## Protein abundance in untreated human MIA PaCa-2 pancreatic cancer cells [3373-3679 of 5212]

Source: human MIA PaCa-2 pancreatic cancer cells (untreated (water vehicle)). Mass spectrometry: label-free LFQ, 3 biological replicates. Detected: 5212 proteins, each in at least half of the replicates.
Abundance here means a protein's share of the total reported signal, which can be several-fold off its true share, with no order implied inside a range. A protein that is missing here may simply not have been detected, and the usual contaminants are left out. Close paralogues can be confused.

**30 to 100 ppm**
Gene,Accession,Description
ABI2,Q9NYB9,Abl interactor 2
ABL2,P42684,Tyrosine-protein kinase ABL2
ACOT8,O14734,Acyl-coenzyme A thioesterase 8
ADGRG6,Q86SQ4,Adhesion G-protein coupled receptor G6
ANKS1A,Q92625,Ankyrin repeat and SAM domain-containing protein 1A
ARHGAP35,Q9NRY4,Rho GTPase-activating protein 35
ARMCX3,Q9UH62,Armadillo repeat-containing X-linked protein 3
ARRB1,P49407,Beta-arrestin-1
ASAP1,Q9ULH1,"Arf-GAP with SH3 domain, ANK repeat and PH domain-containing protein 1"
ATPAF1,Q5TC12,ATP synthase mitochondrial F1 complex assembly factor 1
C19orf25,Q9UFG5,UPF0449 protein C19orf25
CFAP36,Q96G28,Cilia- and flagella-associated protein 36
CHAF1B,Q13112,Chromatin assembly factor 1 subunit B
CHMP6,Q96FZ7,Charged multivesicular body protein 6
CIT,O14578,Citron Rho-interacting kinase
CNOT9,Q92600,CCR4-NOT transcription complex subunit 9
COG4,Q9H9E3,Conserved oligomeric Golgi complex subunit 4
COX11,Q9Y6N1,"Cytochrome c oxidase assembly protein COX11, mitochondrial"
CTR9,Q6PD62,RNA polymerase-associated protein CTR9 homolog
CUSTOS,Q96C57,Protein CUSTOS
DAG1,Q14118,Dystroglycan 1
DCAF6,Q58WW2,DDB1- and CUL4-associated factor 6
DCPS,Q96C86,m7GpppX diphosphatase
DDX55,Q8NHQ9,ATP-dependent RNA helicase DDX55
DIDO1,Q9BTC0,Death-inducer obliterator 1
DIP2B,Q9P265,Disco-interacting protein 2 homolog B
DUSP11,O75319,RNA/RNP complex-1-interacting phosphatase
EHD2,Q9NZN4,EH domain-containing protein 2
EIPR1,Q53HC9,EARP and GARP complex-interacting protein 1
EMC7,Q9NPA0,Endoplasmic reticulum membrane protein complex subunit 7
EPHA4,P54764,Ephrin type-A receptor 4
ERC1,Q8IUD2,ELKS/Rab6-interacting/CAST family member 1
FDX1,P10109,"Adrenodoxin, mitochondrial"
FERMT1,Q9BQL6,Fermitin family homolog 1
FLVCR1,Q9Y5Y0,Choline/ethanolamine transporter FLVCR1
FMC1,Q96HJ9,Protein FMC1 homolog
FNBP1,Q96RU3,Formin-binding protein 1
GFM2,Q969S9,"Ribosome-releasing factor 2, mitochondrial"
GGT1/GGT3P/GGT2P,P19440,Glutathione hydrolase 1 proenzyme
GMPPB,Q9Y5P6,Mannose-1-phosphate guanylyltransferase catalytic subunit beta
GOLGA3,Q08378,Golgin subfamily A member 3
GOLGA5,Q8TBA6,Golgin subfamily A member 5
GPAA1,O43292,GPI-anchor transamidase component GPAA1
HINT3,Q9NQE9,Adenosine 5'-monophosphoramidase HINT3
HMGN1,P05114,Non-histone chromosomal protein HMG-14
HMOX1,P09601,Heme oxygenase 1
HOOK3,Q86VS8,Protein Hook homolog 3
HSD17B7,P56937,3-keto-steroid reductase/17-beta-hydroxysteroid dehydrogenase 7
INTS13,Q9NVM9,Integrator complex subunit 13
KAT7,O95251,Histone acetyltransferase KAT7
KDM4A,O75164,Lysine-specific demethylase 4A
KIF14,Q15058,Kinesin-like protein KIF14
LARP4B,Q92615,La-related protein 4B
LDLR,P01130,Low-density lipoprotein receptor
LRCH3,Q96II8,DISP complex protein LRCH3
LRRC8A,Q8IWT6,Volume-regulated anion channel subunit LRRC8A
LRRFIP2,Q9Y608,Leucine-rich repeat flightless-interacting protein 2
MAGED1,Q9Y5V3,Melanoma-associated antigen D1
MAGED2,Q9UNF1,Melanoma-associated antigen D2
MAP3K20,Q9NYL2,Mitogen-activated protein kinase kinase kinase 20
MAX,P61244,Protein max
MEN1,O00255,Menin
MMTAG2,Q9BU76,Multiple myeloma tumor-associated protein 2
MOCS2,O96007,Molybdopterin synthase catalytic subunit
MORF4L1,Q9UBU8,Mortality factor 4-like protein 1
MPHOSPH6,Q99547,M-phase phosphoprotein 6
MRFAP1,Q9Y605,MORF4 family-associated protein 1
MRPL10,Q7Z7H8,Large ribosomal subunit protein uL10m
MRPL33,O75394,Large ribosomal subunit protein bL33m
MTR,Q99707,Methionine synthase
MYO6,Q9UM54,Unconventional myosin-VI
NCOA5,Q9HCD5,Nuclear receptor coactivator 5
NCS1,P62166,Neuronal calcium sensor 1
NEK7,Q8TDX7,Serine/threonine-protein kinase Nek7
NELFCD,Q8IXH7,Negative elongation factor C/D
NELFE,P18615,Negative elongation factor E
NOM1,Q5C9Z4,Nucleolar MIF4G domain-containing protein 1
NUDT16,Q96DE0,U8 snoRNA-decapping enzyme
ORC4,O43929,Origin recognition complex subunit 4
OTUD4,Q01804,OTU domain-containing protein 4
OTUD5,Q96G74,OTU domain-containing protein 5
PAK1IP1,Q9NWT1,p21-activated protein kinase-interacting protein 1
PANK4,Q9NVE7,4'-phosphopantetheine phosphatase
PIGT,Q969N2,GPI-anchor transamidase component PIGT
PIK3C3,Q8NEB9,Phosphatidylinositol 3-kinase catalytic subunit type 3
PNPLA6,Q8IY17,Patatin-like phospholipase domain-containing protein 6
PPIP5K2,O43314,Inositol hexakisphosphate and diphosphoinositol-pentakisphosphate kinase 2
PRC1,O43663,Protein regulator of cytokinesis 1
PRKAG1,P54619,5'-AMP-activated protein kinase subunit gamma-1
PRKCA/PRKCB,P17252,Protein kinase C alpha type
PRXL2B,Q8TBF2,Prostamide/prostaglandin F synthase
RAB34,Q9BZG1,Ras-related protein Rab-34
RABEP1,Q15276,Rab GTPase-binding effector protein 1
RANBP9,Q96S59,Ran-binding protein 9
RANGRF,Q9HD47,Ran guanine nucleotide release factor
RBBP9,O75884,Serine hydrolase RBBP9
RBM33,Q96EV2,RNA-binding protein 33
RDH14,Q9HBH5,Retinol dehydrogenase 14
RETSAT,Q6NUM9,"All-trans-retinol 13,14-reductase"
RIN1,Q13671,Ras and Rab interactor 1
ROCK1,Q13464,Rho-associated protein kinase 1
RWDD4,Q6NW29,RWD domain-containing protein 4
SCLY,Q96I15,Selenocysteine lyase
SENP3,Q9H4L4,Sentrin-specific protease 3
SLC12A7,Q9Y666,Solute carrier family 12 member 7
SLC44A2,Q8IWA5,Choline transporter-like protein 2
SMARCA4,P51532,SWI/SNF-related matrix-associated actin-dependent regulator of chromatin subfamily A member 4
SNAPIN,O95295,SNARE-associated protein Snapin
SNX18,Q96RF0,Sorting nexin-18
SNX4,O95219,Sorting nexin-4
SPG21,Q9NZD8,Maspardin
SPRY2,O43597,Protein sprouty homolog 2
SREK1,Q8WXA9,Splicing regulatory glutamine/lysine-rich protein 1
STAMBP,O95630,STAM-binding protein
STK38,Q15208,Serine/threonine-protein kinase 38
SURF1,Q15526,Surfeit locus protein 1
TBC1D13,Q9NVG8,TBC1 domain family member 13
TCF25,Q9BQ70,Ribosome quality control complex subunit TCF25
TELO2,Q9Y4R8,Telomere length regulation protein TEL2 homolog
THADA,Q6YHU6,tRNA (32-2'-O)-methyltransferase regulator THADA
THOC7,Q6I9Y2,THO complex subunit 7
TIMMDC1,Q9NPL8,"Complex I assembly factor TIMMDC1, mitochondrial"
TMBIM6,P55061,Bax inhibitor 1
TMEM209,Q96SK2,Transmembrane protein 209
TP63,Q9H3D4,Tumor protein 63
TRAPPC2L,Q9UL33,Trafficking protein particle complex subunit 2-like protein
TRIM56,Q9BRZ2,E3 ubiquitin-protein ligase TRIM56
TTC28,Q96AY4,Tetratricopeptide repeat protein 28
TYSND1,Q2T9J0,Peroxisomal leader peptide-processing protease
UBR2,Q8IWV8,E3 ubiquitin-protein ligase UBR2
UPP1,Q16831,Uridine phosphorylase 1
UTP20,O75691,Small subunit processome component 20 homolog
UTP6,Q9NYH9,U3 small nucleolar RNA-associated protein 6 homolog
UTRN,P46939,Utrophin
WASF2,Q9Y6W5,Actin-binding protein WASF2
WDR45B,Q5MNZ6,WD repeat domain phosphoinositide-interacting protein 3
WDR64,B1ANS9,WD repeat-containing protein 64
XPO6,Q96QU8,Exportin-6
YEATS4,O95619,YEATS domain-containing protein 4
ZMYM3,Q14202,Zinc finger MYM-type protein 3
ZNG1A/ZNG1E/ZNG1C/…,Q9BRT8,Zinc-regulated GTPase metalloprotein activator 1A

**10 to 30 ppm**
Gene name,Accession,Protein name
ACAD11,Q709F0,Acyl-CoA dehydrogenase family member 11
ACP2,P11117,Lysosomal acid phosphatase
ADPGK,Q9BRR6,ADP-dependent glucokinase
ANKRD17,O75179,Ankyrin repeat domain-containing protein 17
ARHGEF16,Q5VV41,Rho guanine nucleotide exchange factor 16
ARMC8,Q8IUR7,Armadillo repeat-containing protein 8
AS3MT,Q9HBK9,Arsenite methyltransferase
ATG9A,Q7Z3C6,Autophagy-related protein 9A
ATP6AP2,O75787,Renin receptor
ATRX,P46100,Transcriptional regulator ATRX
AURKA,O14965,Aurora kinase A
C1orf50,Q9BV19,Uncharacterized protein C1orf50
CAMSAP2,Q08AD1,Calmodulin-regulated spectrin-associated protein 2
CCDC71L,Q8N9Z2,Coiled-coil domain-containing protein 71L
CCNB2,O95067,G2/mitotic-specific cyclin-B2
CDC42EP3,Q9UKI2,Cdc42 effector protein 3
CFAP298,P57076,Cilia- and flagella-associated protein 298
CHCHD6,Q9BRQ6,MICOS complex subunit MIC25
CHMP3,Q9Y3E7,Charged multivesicular body protein 3
CLCN7,P51798,H(+)/Cl(-) exchange transporter 7
CLN6,Q9NWW5,Ceroid-lipofuscinosis neuronal protein 6
CMC2,Q9NRP2,COX assembly mitochondrial protein 2 homolog
CMIP,Q8IY22,C-Maf-inducing protein
COA7,Q96BR5,Cytochrome c oxidase assembly factor 7
COG5,Q9UP83,Conserved oligomeric Golgi complex subunit 5
COQ6,Q9Y2Z9,"Ubiquinone biosynthesis monooxygenase COQ6, mitochondrial"
CSNK1D,P48730,Casein kinase I isoform delta
CYP20A1,Q6UW02,Cytochrome P450 20A1
DDX51,Q8N8A6,ATP-dependent RNA helicase DDX51
DENND10/DENND10P1,Q8TCE6,DENN domain-containing protein 10
DERL1,Q9BUN8,Derlin-1
DHX57,Q6P158,Putative ATP-dependent RNA helicase DHX57
DICER1,Q9UPY3,Endoribonuclease Dicer
DNMBP,Q6XZF7,Dynamin-binding protein
DOCK1,Q14185,Dedicator of cytokinesis protein 1
DUSP12,Q9UNI6,Dual specificity protein phosphatase 12
EPHX2,P34913,Bifunctional epoxide hydrolase 2
ERCC1,P07992,DNA excision repair protein ERCC-1
ERI3,O43414,ERI1 exoribonuclease 3
ERO1B,Q86YB8,ERO1-like protein beta
EXOC5,O00471,Exocyst complex component 5
EXOC7,Q9UPT5,Exocyst complex component 7
FAM83D,Q9H4H8,Protein FAM83D
FAR1,Q8WVX9,Fatty acyl-CoA reductase 1
FCF1,Q9Y324,rRNA-processing protein FCF1 homolog
FKBP15,Q5T1M5,FK506-binding protein 15
FUNDC2,Q9BWH2,FUN14 domain-containing protein 2
GAN,Q9H2C0,Gigaxonin
GATB,O75879,"Glutamyl-tRNA(Gln) amidotransferase subunit B, mitochondrial"
GINS3,Q9BRX5,DNA replication complex GINS protein PSF3
GLMN,Q92990,Glomulin
GMPPA,Q96IJ6,Mannose-1-phosphate guanylyltransferase regulatory subunit alpha
GOLGA2,Q08379,Golgin subfamily A member 2
GOPC,Q9HD26,Golgi-associated PDZ and coiled-coil motif-containing protein
GOSR2,O14653,Golgi SNAP receptor complex member 2
GTF2H1,P32780,General transcription factor IIH subunit 1
HAUS5,O94927,HAUS augmin-like complex subunit 5
HS2ST1,Q7LGA3,Heparan sulfate 2-O-sulfotransferase 1
IFRD2,Q12894,Interferon-related developmental regulator 2
IFT27,Q9BW83,Intraflagellar transport protein 27 homolog
IMPACT,Q9P2X3,Protein IMPACT
INTS14,Q96SY0,Integrator complex subunit 14
IQGAP3,Q86VI3,Ras GTPase-activating-like protein IQGAP3
ITSN1,Q15811,Intersectin-1
KLC2,Q9H0B6,Kinesin light chain 2
LIAT1,Q6ZQX7,Protein LIAT1
LNPK,Q9C0E8,Endoplasmic reticulum junction formation protein lunapark
LPXN,O60711,Leupaxin
MAPT,P10636,Microtubule-associated protein tau
MCAT,Q8IVS2,"Malonyl-CoA-acyl carrier protein transacylase, mitochondrial"
MDN1,Q9NU22,Midasin
METTL2B,Q6P1Q9,tRNA N(3)-cytidine methyltransferase METTL2B
MKLN1,Q9UL63,Muskelin
MPRIP,Q6WCQ1,Myosin phosphatase Rho-interacting protein
MRPL58,Q14197,Large ribosomal subunit protein mL62
MRPS10,P82664,Small ribosomal subunit protein uS10m
MTA3,Q9BTC8,Metastasis-associated protein MTA3
MTARC2,Q969Z3,Mitochondrial amidoxime reducing component 2
MTMR1,Q13613,Phosphatidylinositol-3-phosphate phosphatase MTMR1
NAA20,P61599,N-alpha-acetyltransferase 20
NAA30,Q147X3,N-alpha-acetyltransferase 30
NDUFB6,O95139,NADH dehydrogenase [ubiquinone] 1 beta subcomplex subunit 6
NHERF2,Q15599,Na(+)/H(+) exchange regulatory cofactor NHE-RF2
NKAP,Q8N5F7,NF-kappa-B-activating protein
NSUN6,Q8TEA1,tRNA (cytosine(72)-C(5))-methyltransferase NSUN6
PACS1,Q6VY07,Phosphofurin acidic cluster sorting protein 1
PACSIN3,Q9UKS6,Protein kinase C and casein kinase substrate in neurons protein 3
PALD1,Q9ULE6,Paladin
PATL1,Q86TB9,Protein PAT1 homolog 1
PCBD2,Q9H0N5,Pterin-4-alpha-carbinolamine dehydratase 2
PCCA,P05165,"Propionyl-CoA carboxylase alpha chain, mitochondrial"
PCID2,Q5JVF3,PCI domain-containing protein 2
PDXDC1,Q6P996,Pyridoxal-dependent decarboxylase domain-containing protein 1
PDXP,Q96GD0,Chronophin
PHIP,Q8WWQ0,PH-interacting protein
PLEKHO2,Q8TD55,Pleckstrin homology domain-containing family O member 2
PNKP,Q96T60,Bifunctional polynucleotide phosphatase/kinase
POLR2D,O15514,DNA-directed RNA polymerase II subunit RPB4
POLR2G,P62487,DNA-directed RNA polymerase II subunit RPB7
POLR2J/POLR2J3/POLR2J2,P52435,DNA-directed RNA polymerase II subunit RPB11-a
PRCP,P42785,Lysosomal Pro-X carboxypeptidase
PREPL,Q4J6C6,Prolyl endopeptidase-like
RAB11FIP1,Q6WKZ4,Rab11 family-interacting protein 1
RASA1,P20936,Ras GTPase-activating protein 1
RAVER2,Q9HCJ3,Ribonucleoprotein PTB-binding 2
RELCH,Q9P260,RAB11-binding protein RELCH
RHOT2,Q8IXI1,Mitochondrial Rho GTPase 2
RIOK2,Q9BVS4,Serine/threonine-protein kinase RIO2
RIOX1,Q9H6W3,Ribosomal oxygenase 1
RIPOR1,Q6ZS17,Rho family-interacting cell polarization regulator 1
RP9,Q8TA86,Retinitis pigmentosa 9 protein
RPAP2,Q8IXW5,Putative RNA polymerase II subunit B1 CTD phosphatase RPAP2
RTL8C/RTL8B,A6ZKI3,Retrotransposon Gag-like protein 8C
SARS2,Q9NP81,"Serine--tRNA ligase, mitochondrial"
SENP2,Q9HC62,Sentrin-specific protease 2
SGSH,P51688,N-sulphoglucosamine sulphohydrolase
SHCBP1,Q8NEM2,SHC SH2 domain-binding protein 1
SLC27A4,Q6P1M0,Long-chain fatty acid transport protein 4
SLC7A1,P30825,High affinity cationic amino acid transporter 1
SMARCC1,Q92922,SWI/SNF complex subunit SMARCC1
SMARCD2,Q92925,SWI/SNF-related matrix-associated actin-dependent regulator of chromatin subfamily D member 2
SMARCE1,Q969G3,SWI/SNF-related matrix-associated actin-dependent regulator of chromatin subfamily E member 1
SMG9,Q9H0W8,Nonsense-mediated mRNA decay factor SMG9
SNX17,Q15036,Sorting nexin-17
SP100,P23497,Nuclear autoantigen Sp-100
SRGAP1,Q7Z6B7,SLIT-ROBO Rho GTPase-activating protein 1
STIM1,Q13586,Stromal interaction molecule 1
STX10,O60499,Syntaxin-10
SUGP1,Q8IWZ8,SURP and G-patch domain-containing protein 1
SURF2,Q15527,Surfeit locus protein 2
SVIL,O95425,Supervillin
TAOK3,Q9H2K8,Serine/threonine-protein kinase TAO3
TBC1D23,Q9NUY8,TBC1 domain family member 23
TEFM,Q96QE5,"Transcription elongation factor, mitochondrial"
TFB1M,Q8WVM0,"Dimethyladenosine transferase 1, mitochondrial"
TFIP11,Q9UBB9,Tuftelin-interacting protein 11
TFPI,P10646,Tissue factor pathway inhibitor
THEM6,Q8WUY1,Protein THEM6
TIMM29,Q9BSF4,Mitochondrial import inner membrane translocase subunit Tim29
TMED3,Q9Y3Q3,Transmembrane emp24 domain-containing protein 3
TMEM245,Q9H330,Transmembrane protein 245
TOLLIP,Q9H0E2,Toll-interacting protein
TP53BP2,Q13625,Apoptosis-stimulating of p53 protein 2
TRABD,Q9H4I3,TraB domain-containing protein
TRAF2,Q12933,TNF receptor-associated factor 2
TRAPPC2B/TRAPPC2,P0DI82,Trafficking protein particle complex subunit 2B
TRIM33,Q9UPN9,E3 ubiquitin-protein ligase TRIM33
TRMT2A,Q8IZ69,tRNA (uracil-5-)-methyltransferase homolog A
TRUB1,Q8WWH5,Pseudouridylate synthase TRUB1
TTI1,O43156,TELO2-interacting protein 1 homolog
UBE2T,Q9NPD8,Ubiquitin-conjugating enzyme E2 T
UBE4B,O95155,Ubiquitin conjugation factor E4 B
UNC119B,A6NIH7,Protein unc-119 homolog B
UPF3B,Q9BZI7,Regulator of nonsense transcripts 3B
VKORC1L1,Q8N0U8,Vitamin K epoxide reductase complex subunit 1-like protein 1
VPS33A,Q96AX1,Vacuolar protein sorting-associated protein 33A
WASHC4,Q2M389,WASH complex subunit 4
WASL,O00401,Actin nucleation-promoting factor WASL
WDR59,Q6PJI9,GATOR2 complex protein WDR59
WDR62,O43379,WD repeat-containing protein 62
WIPI2,Q9Y4P8,WD repeat domain phosphoinositide-interacting protein 2
YEATS2,Q9ULM3,YEATS domain-containing protein 2
YJU2,Q9BW85,Splicing factor YJU2
YTHDC2,Q9H6S0,3'-5' RNA helicase YTHDC2
ZC3HC1,Q86WB0,Zinc finger C3HC-type protein 1
ZNF346,Q9UL40,Zinc finger protein 346